== Sus scrofa SOD2 (Superoxide dismutase) ==

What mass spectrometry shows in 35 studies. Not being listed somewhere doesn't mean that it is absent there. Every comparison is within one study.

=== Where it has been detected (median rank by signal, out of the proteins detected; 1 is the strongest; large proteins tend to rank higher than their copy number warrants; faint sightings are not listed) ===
- peripheral blood mononuclear cells: #73 of 2800 (1 study)
- heart: #72 of 2400 (1 study)
- right ventricle: #120 of 5000 (1 study)
- left ventricle: #140 of 5000 (1 study)
- heart left ventricle: #110 of 2400 (2 studies, 89 to 120)
- left atrium: #180 of 5200 (1 study)
- cerebral cortex: #170 of 4600 (1 study)
- lung: #190 of 4600 (1 study)
- stomach fundus: #140 of 2400 (1 study)
- right atrium: #210 of 5200 (1 study)
- caudate nucleus: #220 of 5100 (1 study)
- longissimus dorsi muscle: #280 of 5100 (1 study)
- ileum: #230 of 3300 (1 study)
- skeletal muscle: #200 of 1900 (2 studies)
- lung: #300 of 4200 (2 studies, 290 to 320)
- distal colon: #270 of 3200 (1 study)
- sperm: #210 of 1700 (1 study)
- fermented sausage (Sus scrofa with Lactococcus lactis): #240 of 1900 (1 study)
- glomerulus: #210 of 1400 (1 study)
- lung lower lobe: #340 of 3200 (1 study)
- endometrium: #450 of 5100 (1 study)
- sperm: #280 of 1800 (1 study)
- liver: #410 of 3700 (2 studies, 400 to 430)
- lung upper lobe: #380 of 2900 (1 study)
- duodenum: #450 of 3500 (1 study)
- skeletal muscle: #220 of 780 (1 study)
- stomach pylorus: #440 of 3000 (1 study)
- pancreatic ductal organoids: #740 of 8300 (1 study)
- jejunum (Sus scrofa domesticus with Porcine epidemic diarrhea virus): #290 of 1300 (1 study)
- jejunum: #310 of 1300 (1 study)
- cecum: #560 of 3500 (1 study)
- kidney: #550 of 3300 (1 study)
- pancreas: #770 of 6500 (2 studies, 430 to 1100)
- proximal colon: #620 of 3500 (1 study)
- ileal contents: #180 of 270 (1 study)
- retina: #280 of 650 (1 study)
- airway leukocytes: #590 of 2400 (1 study)
- jejunum: #760 of 3500 (1 study)
- anterior pituitary cells: #1100 of 6400 (1 study)
- IPEC-J2 cells (Sus scrofa with Salmonella enterica): #690 of 2100 (1 study)
- bladder urothelium: #340 of 490 (1 study)
- breast: #830 of 2200 (1 study)
- granulosa cells: #1200 of 3700 (2 studies, 1000 to 1500)
- artery: #1000 of 2100 (1 study)
- IPEC-J2 cells: #1000 of 2000 (1 study)

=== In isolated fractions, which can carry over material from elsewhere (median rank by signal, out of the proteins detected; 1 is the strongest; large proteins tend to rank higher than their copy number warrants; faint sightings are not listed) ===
- kidney, cytosol: #200 of 1600 (1 study)
- liver, cytosol: #220 of 1300 (1 study)

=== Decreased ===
- Duchenne muscular dystrophy model (DMD exon 52 deletion) vs wild type, in skeletal muscle (tibialis cranialis) of 3.5-month-old pigs: 1.8x (n=3)